## SQDG 34:2

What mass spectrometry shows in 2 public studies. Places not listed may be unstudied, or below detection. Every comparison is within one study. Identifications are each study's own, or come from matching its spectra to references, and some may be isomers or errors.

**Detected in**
shoot (Arabidopsis thaliana)  1 study
intestinal lumen (Homo sapiens)  1 study
stool (Homo sapiens)  1 study